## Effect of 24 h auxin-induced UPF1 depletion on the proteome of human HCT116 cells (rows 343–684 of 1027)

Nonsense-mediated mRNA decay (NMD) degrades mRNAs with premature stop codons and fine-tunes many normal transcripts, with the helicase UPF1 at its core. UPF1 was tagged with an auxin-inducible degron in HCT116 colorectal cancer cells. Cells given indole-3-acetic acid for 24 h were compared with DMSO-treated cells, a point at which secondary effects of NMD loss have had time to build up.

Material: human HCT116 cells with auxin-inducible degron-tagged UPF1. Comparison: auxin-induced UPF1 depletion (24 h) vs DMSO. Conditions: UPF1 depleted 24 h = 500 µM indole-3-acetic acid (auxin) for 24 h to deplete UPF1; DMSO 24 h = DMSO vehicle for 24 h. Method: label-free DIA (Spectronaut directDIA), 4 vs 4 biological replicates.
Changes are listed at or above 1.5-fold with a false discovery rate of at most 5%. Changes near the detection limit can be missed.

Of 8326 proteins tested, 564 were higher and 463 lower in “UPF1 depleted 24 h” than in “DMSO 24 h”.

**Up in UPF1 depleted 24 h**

| symbol | accession | name | factor |
| --- | --- | --- | --- |
| TP53I3 | Q53FA7 | Quinone oxidoreductase PIG3 | 2.1× |
| TYSND1 | Q2T9J0 | Peroxisomal leader peptide-processing protease | 2.1× |
| EPG5 | Q9HCE0 | Ectopic P granules protein 5 homolog | 2.1× |
| CPA4 | Q9UI42 | Carboxypeptidase A4 | 2.1× |
| NR1H2 | P55055 | Oxysterols receptor LXR-beta | 2.1× |
| AIFM2 | Q9BRQ8 | Ferroptosis suppressor protein 1 | 2.1× |
| HLA-E | P13747 | HLA class I histocompatibility antigen, alpha chain E | 2.1× |
| CEP290 | O15078 | Centrosomal protein of 290 kDa | 2.1× |
| PPCDC | Q96CD2 | Phosphopantothenoylcysteine decarboxylase | 2.1× |
| SERINC1 | Q9NRX5 | Serine incorporator 1 | 2.1× |
| CCDC134 | Q9H6E4 | Coiled-coil domain-containing protein 134 | 2.1× |
| CBLC | Q9ULV8 | E3 ubiquitin-protein ligase CBL-C | 2.1× |
| RFFL | Q8WZ73 | E3 ubiquitin-protein ligase rififylin | 2.1× |
| ABHD5 | Q8WTS1 | 1-acylglycerol-3-phosphate O-acyltransferase ABHD5 | 2.1× |
| SNAPC5 | O75971 | snRNA-activating protein complex subunit 5 | 2.1× |
| R3HCC1L | Q7Z5L2 | Coiled-coil domain-containing protein R3HCC1L | 2.1× |
| PMAIP1 | Q13794 | Phorbol-12-myristate-13-acetate-induced protein 1 | 2.1× |
| TSTD2 | Q5T7W7 | Thiosulfate sulfurtransferase/rhodanese-like domain-containing protein 2 | 2.1× |
| BAG1 | Q99933 | BAG family molecular chaperone regulator 1 | 2× |
| SUGP2 | Q8IX01 | SURP and G-patch domain-containing protein 2 | 2× |
| CYP4F11 | Q9HBI6 | Cytochrome P450 4F11 | 2× |
| ARFRP1 | Q13795 | ADP-ribosylation factor-related protein 1 | 2× |
| KCTD5 | Q9NXV2 | BTB/POZ domain-containing protein KCTD5 | 2× |
| AP5Z1 | O43299 | AP-5 complex subunit zeta-1 | 2× |
| DNAJB2 | P25686 | DnaJ homolog subfamily B member 2 | 2× |
| BLVRB | P30043 | Flavin reductase (NADPH) | 2× |
| CYP51A1 | Q16850 | Lanosterol 14-alpha demethylase | 2× |
| PHF20L1 | A8MW92 | PHD finger protein 20-like protein 1 | 2× |
| MPV17L2 | Q567V2 | Mpv17-like protein 2 | 2× |
| LAMA5 | O15230 | Laminin subunit alpha-5 | 2× |
| KDELR1 | P24390 | ER lumen protein-retaining receptor 1 | 2× |
| CEBPB | P17676 | CCAAT/enhancer-binding protein beta | 2× |
| GPT2 | Q8TD30 | Alanine aminotransferase 2 | 2× |
| CAMKK1 | Q8N5S9 | Calcium/calmodulin-dependent protein kinase kinase 1 | 2× |
| CASP8 | Q14790 | Caspase-8 | 2× |
| ABCA7 | Q8IZY2 | Phospholipid-transporting ATPase ABCA7 | 2× |
| TRMT13 | Q9NUP7 | tRNA:m(4)X modification enzyme TRM13 homolog | 2× |
| MR1 | Q95460 | Major histocompatibility complex class I-related protein 1 | 2× |
| KDM5A | P29375 | Lysine-specific demethylase 5A | 2× |
| SLC7A1 | P30825 | High affinity cationic amino acid transporter 1 | 2× |
| ZRSR2 | Q15696 | U2 small nuclear ribonucleoprotein auxiliary factor 35 kDa subunit-related protein 2 | 2× |
| SELENOK | Q9Y6D0 | Selenoprotein K | 2× |
| HSPA1L | P34931 | Heat shock 70 kDa protein 1-like | 2× |
| CPTP | Q5TA50 | Ceramide-1-phosphate transfer protein | 2× |
| ASNS | P08243 | Asparagine synthetase [glutamine-hydrolyzing] | 2× |
| CASP4 | P49662 | Caspase-4 | 2× |
| HMGCS1 | Q01581 | Hydroxymethylglutaryl-CoA synthase, cytoplasmic | 2× |
| JUND | P17535 | Transcription factor JunD | 2× |
| SNX11 | Q9Y5W9 | Sorting nexin-11 | 2× |
| PEA15 | Q15121 | Astrocytic phosphoprotein PEA-15 | 2× |
| EHD2 | Q9NZN4 | EH domain-containing protein 2 | 1.9× |
| C19orf54 | C19orf54_NMDRHT00197053_728_1780_NMDRHT0 |  | 1.9× |
| NFX1 | Q12986 | Transcriptional repressor NF-X1 | 1.9× |
| LDAF1 | Q96B96 | Lipid droplet assembly factor 1 | 1.9× |
| MLLT6 | P55198 | Protein AF-17 | 1.9× |
| KLHL21 | Q9UJP4 | Kelch-like protein 21 | 1.9× |
| IDI1 | Q13907 | Isopentenyl-diphosphate Delta-isomerase 1 | 1.9× |
| PSMC3IP | Q9P2W1 | Homologous-pairing protein 2 homolog | 1.9× |
| DPH3 | Q96FX2 | Diphthamide biosynthesis protein 3 | 1.9× |
| DNMBP | Q6XZF7 | Dynamin-binding protein | 1.9× |
| AEN | Q8WTP8 | Apoptosis-enhancing nuclease | 1.9× |
| CCDC32 | Q9BV29 | Coiled-coil domain-containing protein 32 | 1.9× |
| CHMP4C | Q96CF2 | Charged multivesicular body protein 4c | 1.9× |
| DHCR7 | Q9UBM7 | 7-dehydrocholesterol reductase | 1.9× |
| PLAU | P00749 | Urokinase-type plasminogen activator | 1.9× |
| GPATCH3 | Q96I76 | G patch domain-containing protein 3 | 1.9× |
| TRAF7 | Q6Q0C0 | E3 ubiquitin-protein ligase TRAF7 | 1.9× |
| ABHD14B | Q96IU4 | Putative protein-lysine deacylase ABHD14B | 1.9× |
| ADGRG1 | Q9Y653 | Adhesion G-protein coupled receptor G1 | 1.9× |
| FBXL8 | Q96CD0 | F-box/LRR-repeat protein 8 | 1.9× |
| TNPO2 | O14787 | Transportin-2 | 1.9× |
| S100A14 | Q9HCY8 | Protein S100-A14 | 1.9× |
| PHF1 | O43189 | PHD finger protein 1 | 1.9× |
| FAT4 | Q6V0I7 | Protocadherin Fat 4 | 1.9× |
| ERVK3-1 | B3KNS4 | Endogenous retrovirus group K3 member 1 | 1.9× |
| NAA40 | Q86UY6 | N-alpha-acetyltransferase 40 | 1.9× |
| STYK1 | Q6J9G0 | Tyrosine-protein kinase STYK1 | 1.9× |
| CNTNAP3 | Q9BZ76 | Contactin-associated protein-like 3 | 1.9× |
| NKIRAS2 | Q9NYR9 | NF-kappa-B inhibitor-interacting Ras-like protein 2 | 1.9× |
| CDCP1 | Q9H5V8 | CUB domain-containing protein 1 | 1.9× |
| B3GNT3 | Q9Y2A9 | N-acetyllactosaminide beta-1,3-N-acetylglucosaminyltransferase 3 | 1.9× |
| SYVN1 | Q86TM6 | E3 ubiquitin-protein ligase synoviolin | 1.9× |
| ANKHD1-EIF4EBP3 | ANKHD1-EIF4EBP3_NMDRHT00315164_148_8049_ |  | 1.9× |
| CDKN1A | P38936 | Cyclin-dependent kinase inhibitor 1 | 1.9× |
| LDAH | Q9H6V9 | Lipid droplet-associated hydrolase | 1.9× |
| SLFN5 | Q08AF3 | Schlafen family member 5 | 1.9× |
| SLC38A7 | Q9NVC3 | Sodium-coupled neutral amino acid transporter 7 | 1.9× |
| TNFAIP2 | Q03169 | Tumor necrosis factor alpha-induced protein 2 | 1.9× |
| ACSS2 | Q9NR19 | Acetyl-coenzyme A synthetase, cytoplasmic | 1.9× |
| CRELD1 | Q96HD1 | Protein disulfide isomerase CRELD1 | 1.8× |
| ZNF263 | O14978 | Zinc finger protein 263 | 1.8× |
| KDM4C | Q9H3R0 | Lysine-specific demethylase 4C | 1.8× |
| PRXL2B | Q8TBF2 | Prostamide/prostaglandin F synthase | 1.8× |
| TMEM87A | Q8NBN3 | Transmembrane protein 87A | 1.8× |
| CLIP4 | Q8N3C7 | CAP-Gly domain-containing linker protein 4 | 1.8× |
| MPZL2 | O60487 | Myelin protein zero-like protein 2 | 1.8× |
| WDR24 | Q96S15 | GATOR2 complex protein WDR24 | 1.8× |
| C3orf52 | C3orf52_NMDRHT00275974_50_700_NMDRHT0027 |  | 1.8× |
| FBXL15 | Q9H469 | F-box/LRR-repeat protein 15 | 1.8× |
| SIK3 | Q9Y2K2 | Serine/threonine-protein kinase SIK3 | 1.8× |
| DNAJB1 | P25685 | DnaJ homolog subfamily B member 1 | 1.8× |
| UIMC1 | Q96RL1 | BRCA1-A complex subunit RAP80 | 1.8× |
| SNX24 | Q9Y343 | Sorting nexin-24 | 1.8× |
| PLAUR | Q03405 | Urokinase plasminogen activator surface receptor | 1.8× |
| PPT2 | Q9UMR5 | Lysosomal thioesterase PPT2 | 1.8× |
| PRKAB1 | Q9Y478 | 5'-AMP-activated protein kinase subunit beta-1 | 1.8× |
| NFKBIE | O00221 | NF-kappa-B inhibitor epsilon | 1.8× |
| MAFG | O15525 | Transcription factor MafG | 1.8× |
| CLCC1 | Q96S66 | Chloride channel CLIC-like protein 1 | 1.8× |
| PGPEP1 | Q9NXJ5 | Pyroglutamyl-peptidase 1 | 1.8× |
| AFF4 | Q9UHB7 | AF4/FMR2 family member 4 | 1.8× |
| SCYL3 | Q8IZE3 | Protein-associating with the carboxyl-terminal domain of ezrin | 1.8× |
| BRAP | Q7Z569 | BRCA1-associated protein | 1.8× |
| MICA | Q29983 | MHC class I polypeptide-related sequence A | 1.8× |
| LCP1 | P13796 | Plastin-2 | 1.8× |
| JUNB | P17275 | Transcription factor JunB | 1.8× |
| NUDT3 | O95989 | Diphosphoinositol polyphosphate phosphohydrolase 1 | 1.8× |
| RAB40C | Q96S21 | Ras-related protein Rab-40C | 1.8× |
| FAM118A | Q9NWS6 | Protein FAM118A | 1.8× |
| CLIC3 | O95833 | Chloride intracellular channel protein 3 | 1.8× |
| C11orf68 | Q9H3H3 | UPF0696 protein C11orf68 | 1.8× |
| CENPJ | F6VUX8 | Centromere protein J | 1.8× |
| CIB1 | Q99828 | Calcium and integrin-binding protein 1 | 1.8× |
| HSPA1B | P0DMV9 | Heat shock 70 kDa protein 1B | 1.8× |
| SQSTM1 | Q13501 | Sequestosome-1 | 1.8× |
| CCDC9 | Q9Y3X0 | Coiled-coil domain-containing protein 9 | 1.8× |
| GPRC5A | Q8NFJ5 | Retinoic acid-induced protein 3 | 1.8× |
| SYTL1 | Q8IYJ3 | Synaptotagmin-like protein 1 | 1.8× |
| CHKB | Q9Y259 | Choline/ethanolamine kinase | 1.8× |
| TSR2 | Q969E8 | Pre-rRNA-processing protein TSR2 homolog | 1.8× |
| LARP1B | Q659C4 | La-related protein 1B | 1.8× |
| GDA | Q9Y2T3 | Guanine deaminase | 1.8× |
| CHST3 | Q7LGC8 | Carbohydrate sulfotransferase 3 | 1.8× |
| IKBKB | O14920 | Inhibitor of nuclear factor kappa-B kinase subunit beta | 1.8× |
| TUBA3E | Q6PEY2 | Tubulin alpha-3E chain | 1.8× |
| ZNRD2 | O60232 | Protein ZNRD2 | 1.8× |
| OS9 | Q13438 | Protein OS-9 | 1.8× |
| RNF187 | Q5TA31 | E3 ubiquitin-protein ligase RNF187 | 1.8× |
| SEC24D | O94855 | Protein transport protein Sec24D | 1.8× |
| MYADM | Q96S97 | Myeloid-associated differentiation marker | 1.8× |
| CD55 | P08174 | Complement decay-accelerating factor | 1.8× |
| ATF6 | P18850 | Cyclic AMP-dependent transcription factor ATF-6 alpha | 1.8× |
| AMOTL2 | Q9Y2J4 | Angiomotin-like protein 2 | 1.8× |
| AARS2 | Q5JTZ9 | Alanine--tRNA ligase, mitochondrial | 1.8× |
| YPEL5 | P62699 | Protein yippee-like 5 | 1.8× |
| TUT7 | Q5VYS8 | Terminal uridylyltransferase 7 | 1.8× |
| SPATA5L1 | SPATA5L1_NMDRHT00122896_80_2338_NMDRHT00 |  | 1.8× |
| EIF4A2 | Q14240 | Eukaryotic initiation factor 4A-II | 1.8× |
| CRYBG2 | Q8N1P7 | Beta/gamma crystallin domain-containing protein 2 | 1.8× |
| SCLT1 | Q96NL6 | Sodium channel and clathrin linker 1 | 1.8× |
| SDSL | Q96GA7 | Serine dehydratase-like | 1.8× |
| BICD1 | Q96G01 | Protein bicaudal D homolog 1 | 1.7× |
| NFE2L1 | Q14494 | Endoplasmic reticulum membrane sensor NFE2L1 | 1.7× |
| CHMP1B | Q7LBR1 | Charged multivesicular body protein 1b | 1.7× |
| FUT1 | P19526 | Galactoside alpha-(1,2)-fucosyltransferase 1 | 1.7× |
| ALAD | P13716 | Delta-aminolevulinic acid dehydratase | 1.7× |
| PHLDA2 | Q53GA4 | Pleckstrin homology-like domain family A member 2 | 1.7× |
| ARFIP2 | P53365 | Arfaptin-2 | 1.7× |
| LRATD2 | Q96KN1 | Protein LRATD2 | 1.7× |
| LGALS8 | O00214 | Galectin-8 | 1.7× |
| KDM4A | O75164 | Lysine-specific demethylase 4A | 1.7× |
| SNX15 | Q9NRS6 | Sorting nexin-15 | 1.7× |
| BCAR3 | O75815 | Breast cancer anti-estrogen resistance protein 3 | 1.7× |
| AARS1 | P49588 | Alanine--tRNA ligase, cytoplasmic | 1.7× |
| NOL3 | O60936 | Nucleolar protein 3 | 1.7× |
| PRKAG1 | P54619 | 5'-AMP-activated protein kinase subunit gamma-1 | 1.7× |
| PVR | P15151 | Poliovirus receptor | 1.7× |
| WDR45 | Q9Y484 | WD repeat domain phosphoinositide-interacting protein 4 | 1.7× |
| MSANTD2 | Q6P1R3 | Myb/SANT-like DNA-binding domain-containing protein 2 | 1.7× |
| NMNAT1 | Q9HAN9 | Nicotinamide/nicotinic acid mononucleotide adenylyltransferase 1 | 1.7× |
| PTCD2 | Q8WV60 | Pentatricopeptide repeat-containing protein 2, mitochondrial | 1.7× |

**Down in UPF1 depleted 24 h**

| symbol | accession | name | factor |
| --- | --- | --- | --- |
| DONSON | Q9NYP3 | Protein downstream neighbor of Son | 1.8× |
| ELFN2 | Q5R3F8 | Protein phosphatase 1 regulatory subunit 29 | 1.8× |
| KLF10 | Q13118 | Krueppel-like factor 10 | 1.8× |
| NECTIN1 | Q15223 | Nectin-1 | 1.8× |
| CEP55 | Q53EZ4 | Centrosomal protein of 55 kDa | 1.8× |
| ZBED4 | O75132 | Zinc finger BED domain-containing protein 4 | 1.8× |
| NSUN3 | Q9H649 | tRNA (cytosine(34)-C(5))-methyltransferase, mitochondrial | 1.8× |
| DNMT1 | P26358 | DNA (cytosine-5)-methyltransferase 1 | 1.8× |
| NSD3 | Q9BZ95 | Histone-lysine N-methyltransferase NSD3 | 1.8× |
| PDSS1 | Q5T2R2 | All trans-polyprenyl-diphosphate synthase PDSS1 | 1.8× |
| ARL4C | P56559 | ADP-ribosylation factor-like protein 4C | 1.8× |
| CIT | O14578 | Citron Rho-interacting kinase | 1.8× |
| BMPR1A | P36894 | Bone morphogenetic protein receptor type-1A | 1.8× |
| GOLM1 | Q8NBJ4 | Golgi membrane protein 1 | 1.8× |
| ADAM22 | Q9P0K1 | Disintegrin and metalloproteinase domain-containing protein 22 | 1.8× |
| SNX14 | Q9Y5W7 | Sorting nexin-14 | 1.8× |
| ZMYM3 | Q14202 | Zinc finger MYM-type protein 3 | 1.8× |
| TWSG1 | Q9GZX9 | Twisted gastrulation protein homolog 1 | 1.8× |
| SENP5 | Q96HI0 | Sentrin-specific protease 5 | 1.8× |
| BCAM | P50895 | Basal cell adhesion molecule | 1.8× |
| KLHL15 | Q96M94 | Kelch-like protein 15 | 1.8× |
| DOCK4 | Q8N1I0 | Dedicator of cytokinesis protein 4 | 1.8× |
| CIP2A | Q8TCG1 | Protein CIP2A | 1.8× |
| ZNF274 | Q96GC6 | Neurotrophin receptor-interacting factor homolog | 1.8× |
| CBX6 | O95503 | Chromobox protein homolog 6 | 1.7× |
| APBB1 | O00213 | Amyloid beta precursor protein binding family B member 1 | 1.7× |
| PEX3 | P56589 | Peroxisomal biogenesis factor 3 | 1.7× |
| KIF20B | Q96Q89 | Kinesin-like protein KIF20B | 1.7× |
| STEAP3 | Q658P3 | Metalloreductase STEAP3 | 1.7× |
| MAP1A | P78559 | Microtubule-associated protein 1A | 1.7× |
| LRRC42 | Q9Y546 | Leucine-rich repeat-containing protein 42 | 1.7× |
| FAM171A2 | A8MVW0 | Protein FAM171A2 | 1.7× |
| AMZ2 | Q86W34 | Archaemetzincin-2 | 1.7× |
| ZNF462 | Q96JM2 | Zinc finger protein 462 | 1.7× |
| COA4 | Q9NYJ1 | Cytochrome c oxidase assembly factor 4 homolog, mitochondrial | 1.7× |
| BMP2K | Q9NSY1 | BMP-2-inducible protein kinase | 1.7× |
| USP54 | Q70EL1 | Ubiquitin carboxyl-terminal hydrolase 54 | 1.7× |
| ZNF708 | P17019 | Zinc finger protein 708 | 1.7× |
| TCF12 | Q99081 | Transcription factor 12 | 1.7× |
| RAPGEF5 | Q92565 | Rap guanine nucleotide exchange factor 5 | 1.7× |
| TNFRSF6B | O95407 | Tumor necrosis factor receptor superfamily member 6B | 1.7× |
| CHST14 | Q8NCH0 | Carbohydrate sulfotransferase 14 | 1.7× |
| CHSY1 | Q86X52 | Chondroitin sulfate synthase 1 | 1.7× |
| COL6A1 | P12109 | Collagen alpha-1(VI) chain | 1.7× |
| GALNT18 | Q6P9A2 | Polypeptide N-acetylgalactosaminyltransferase 18 | 1.7× |
| FYTTD1 | Q96QD9 | UAP56-interacting factor | 1.7× |
| POLE2 | P56282 | DNA polymerase epsilon subunit 2 | 1.7× |
| LZTS2 | Q9BRK4 | Leucine zipper putative tumor suppressor 2 | 1.7× |
| ZNF791 | Q3KP31 | Zinc finger protein 791 | 1.7× |
| RNASET2 | O00584 | Ribonuclease T2 | 1.7× |
| CDC7 | O00311 | Cell division cycle 7-related protein kinase | 1.7× |
| WDR89 | Q96FK6 | WD repeat-containing protein 89 | 1.7× |
| RNF141 | Q8WVD5 | RING finger protein 141 | 1.7× |
| CERS4 | Q9HA82 | Ceramide synthase 4 | 1.7× |
| ZNF292 | O60281 | Zinc finger protein 292 | 1.7× |
| RASSF2 | P50749 | Ras association domain-containing protein 2 | 1.7× |
| BTBD2 | Q9BX70 | BTB/POZ domain-containing protein 2 | 1.7× |
| MPP2 | Q14168 | MAGUK p55 subfamily member 2 | 1.7× |
| WEE1 | P30291 | Wee1-like protein kinase | 1.7× |
| FANCC | Q00597 | Fanconi anemia group C protein | 1.7× |
| ZNF503 | Q96F45 | Zinc finger protein 503 | 1.7× |
| MTERF3 | Q96E29 | Transcription termination factor 3, mitochondrial | 1.7× |
| TMEM39B | Q9GZU3 | Transmembrane protein 39B | 1.7× |
| CHAF1B | Q13112 | Chromatin assembly factor 1 subunit B | 1.7× |
| ZC4H2 | Q9NQZ6 | Zinc finger C4H2 domain-containing protein | 1.7× |
| USP6NL | Q92738 | USP6 N-terminal-like protein | 1.7× |
| C3orf33 | Q6P1S2 | Protein C3orf33 | 1.7× |
| TPM2 | P07951 | Tropomyosin beta chain | 1.7× |
| HLA-F | P30511 | HLA class I histocompatibility antigen, alpha chain F | 1.7× |
| SDHAF2 | Q9NX18 | Succinate dehydrogenase assembly factor 2, mitochondrial | 1.7× |
| MTSS2 | Q765P7 | Protein MTSS 2 | 1.7× |
| FPGS | Q05932 | Folylpolyglutamate synthase, mitochondrial | 1.7× |
| PRXL2C | Q7RTV5 | Peroxiredoxin-like 2C | 1.7× |
| HMGXB3 | Q12766 | HMG domain-containing protein 3 | 1.7× |
| SLC35D2 | Q76EJ3 | Nucleotide sugar transporter SLC35D2 | 1.7× |
| TEX30 | Q5JUR7 | Testis-expressed protein 30 | 1.7× |
| MGRN1 | O60291 | E3 ubiquitin-protein ligase MGRN1 | 1.7× |
| AXL | P30530 | Tyrosine-protein kinase receptor UFO | 1.7× |
| TMEM175 | Q9BSA9 | Endosomal/lysosomal proton channel TMEM175 | 1.7× |
| RAB20 | Q9NX57 | Ras-related protein Rab-20 | 1.7× |
| UNC93B1 | Q9H1C4 | Protein unc-93 homolog B1 | 1.7× |
| SAMD1 | Q6SPF0 | Sterile alpha motif domain-containing protein 1 | 1.7× |
| CBX7 | O95931 | Chromobox protein homolog 7 | 1.7× |
| PRR3 | P79522 | Proline-rich protein 3 | 1.7× |
| GAL | P22466 | Galanin peptides | 1.7× |
| CABLES2 | Q9BTV7 | CDK5 and ABL1 enzyme substrate 2 | 1.7× |
| H3BRJ5 | H3BRJ5 | Tripartite motif-containing protein 59 | 1.7× |
| METTL17 | Q9H7H0 | Ribosome assembly protein METTL17, mitochondrial | 1.7× |
| L3MBTL3 | Q96JM7 | Lethal(3)malignant brain tumor-like protein 3 | 1.7× |
| CMIP | Q8IY22 | C-Maf-inducing protein | 1.7× |
| HS6ST2 | Q96MM7 | Heparan-sulfate 6-O-sulfotransferase 2 | 1.7× |
| CENPK | Q9BS16 | Centromere protein K | 1.7× |
| CBY1 | Q9Y3M2 | Protein chibby homolog 1 | 1.7× |
| FANCA | O15360 | Fanconi anemia group A protein | 1.6× |
| TIPIN | Q9BVW5 | TIMELESS-interacting protein | 1.6× |
| GABARAPL2 | P60520 | Gamma-aminobutyric acid receptor-associated protein-like 2 | 1.6× |
| ATAD2 | Q6PL18 | ATPase family AAA domain-containing protein 2 | 1.6× |
| CENPQ | Q7L2Z9 | Centromere protein Q | 1.6× |
| LRP6 | O75581 | Low-density lipoprotein receptor-related protein 6 | 1.6× |
| KLHL22 | Q53GT1 | Kelch-like protein 22 | 1.6× |
| GTF2I | P78347 | General transcription factor II-I | 1.6× |
| CAPN5 | O15484 | Calpain-5 | 1.6× |
| GNL2 | Q13823 | Nucleolar GTP-binding protein 2 | 1.6× |
| ZFYVE21 | Q9BQ24 | Zinc finger FYVE domain-containing protein 21 | 1.6× |
| OAT | P04181 | Ornithine aminotransferase, mitochondrial | 1.6× |
| RBPMS | Q93062 | RNA-binding protein with multiple splicing | 1.6× |
| ITM2B | Q9Y287 | Integral membrane protein 2B | 1.6× |
| MAST2 | Q6P0Q8 | Microtubule-associated serine/threonine-protein kinase 2 | 1.6× |
| PHF10 | Q8WUB8 | PHD finger protein 10 | 1.6× |
| EHMT2 | Q96KQ7 | Histone-lysine N-methyltransferase EHMT2 | 1.6× |
| PHC1 | P78364 | Polyhomeotic-like protein 1 | 1.6× |
| UROS | UROS_ORFanage_125788868_125816499_NMDRHT |  | 1.6× |
| NDC80 | O14777 | Kinetochore protein NDC80 homolog | 1.6× |
| GINM1 | Q9NU53 | Glycoprotein integral membrane protein 1 | 1.6× |
| ACD | Q96AP0 | Adrenocortical dysplasia protein homolog | 1.6× |
| PLEKHG6 | Q3KR16 | Pleckstrin homology domain-containing family G member 6 | 1.6× |
| TACC3 | Q9Y6A5 | Transforming acidic coiled-coil-containing protein 3 | 1.6× |
| STK3 | Q13188 | Serine/threonine-protein kinase 3 | 1.6× |
| CLN6 | Q9NWW5 | Ceroid-lipofuscinosis neuronal protein 6 | 1.6× |
| PKP4 | Q99569 | Plakophilin-4 | 1.6× |
| SDC1 | P18827 | Syndecan-1 | 1.6× |
| DNMT3A | Q9Y6K1 | DNA (cytosine-5)-methyltransferase 3A | 1.6× |
| DCLRE1A | Q6PJP8 | DNA cross-link repair 1A protein | 1.6× |
| CHID1 | Q9BWS9 | Chitinase domain-containing protein 1 | 1.6× |
| ELF1 | P32519 | ETS-related transcription factor Elf-1 | 1.6× |
| MBTD1 | Q05BQ5 | MBT domain-containing protein 1 | 1.6× |
| SUV39H1 | O43463 | Histone-lysine N-methyltransferase SUV39H1 | 1.6× |
| RAB38 | P57729 | Ras-related protein Rab-38 | 1.6× |
| KCTD12 | Q96CX2 | BTB/POZ domain-containing protein KCTD12 | 1.6× |
| XXYLT1 | Q8NBI6 | Xyloside xylosyltransferase 1 | 1.6× |
| FANCD2 | Q9BXW9 | Fanconi anemia group D2 protein | 1.6× |
| SIRPA | P78324 | Tyrosine-protein phosphatase non-receptor type substrate 1 | 1.6× |
| TRIT1 | Q9H3H1 | tRNA dimethylallyltransferase | 1.6× |
| FARP2 | O94887 | FERM, ARHGEF and pleckstrin domain-containing protein 2 | 1.6× |
| MTF2 | Q9Y483 | Metal-response element-binding transcription factor 2 | 1.6× |
| IFT74 | Q96LB3 | Intraflagellar transport protein 74 homolog | 1.6× |
| TK1 | P04183 | Thymidine kinase, cytosolic | 1.6× |
| PEG10 | Q86TG7 | Retrotransposon-derived protein PEG10 | 1.6× |
| SPC24 | Q8NBT2 | Kinetochore protein Spc24 | 1.6× |
| FBH1 | Q8NFZ0 | F-box DNA helicase 1 | 1.6× |
| ZFC3H1 | O60293 | Zinc finger C3H1 domain-containing protein | 1.6× |
| ZIC3 | O60481 | Zinc finger protein ZIC 3 | 1.6× |
| NR2F2 | P24468 | COUP transcription factor 2 | 1.6× |
| ZDHHC13 | Q8IUH4 | Palmitoyltransferase ZDHHC13 | 1.6× |
| FAIM | Q9NVQ4 | Fas apoptotic inhibitory molecule 1 | 1.6× |
| CIZ1 | Q9ULV3 | Cip1-interacting zinc finger protein | 1.6× |
| KDM1B | Q8NB78 | Lysine-specific histone demethylase 2 | 1.6× |
| SLC44A1 | Q8WWI5 | Choline transporter-like protein 1 | 1.6× |
| TMEM131L | A2VDJ0 | Transmembrane protein 131-like | 1.6× |
| P3H3 | Q8IVL6 | Prolyl 3-hydroxylase 3 | 1.6× |
| PWWP3A | Q2TAK8 | PWWP domain-containing DNA repair factor 3A | 1.6× |
| NPAT | Q14207 | Protein NPAT | 1.6× |
| UST | Q9Y2C2 | Uronyl 2-sulfotransferase | 1.6× |
| IL17RA | Q96F46 | Interleukin-17 receptor A | 1.6× |
| NUF2 | Q9BZD4 | Kinetochore protein Nuf2 | 1.6× |
| BDH1 | Q02338 | D-beta-hydroxybutyrate dehydrogenase, mitochondrial | 1.6× |
| ZNF385A | Q96PM9 | Zinc finger protein 385A | 1.6× |
| LIG1 | P18858 | DNA ligase 1 | 1.6× |
| E2F4 | Q16254 | Transcription factor E2F4 | 1.6× |
| HPSE | Q9Y251 | Heparanase | 1.6× |
| UBE3B | Q7Z3V4 | Ubiquitin-protein ligase E3B | 1.6× |
| ATP10D | Q9P241 | Phospholipid-transporting ATPase VD | 1.6× |
| ZNF48 | Q96MX3 | Zinc finger protein 48 | 1.6× |
| NSMCE2 | Q96MF7 | E3 SUMO-protein ligase NSE2 | 1.6× |
| NARF | Q9UHQ1 | Nuclear prelamin A recognition factor | 1.6× |
| TEX264 | Q9Y6I9 | Testis-expressed protein 264 | 1.6× |
| MFN1 | Q8IWA4 | Mitofusin-1 | 1.6× |
| EHMT1 | Q9H9B1 | Histone-lysine N-methyltransferase EHMT1 | 1.6× |
| RHBDF2 | Q6PJF5 | Inactive rhomboid protein 2 | 1.6× |
| ARL4A | P40617 | ADP-ribosylation factor-like protein 4A | 1.6× |
| R3HDM2 | Q9Y2K5 | R3H domain-containing protein 2 | 1.6× |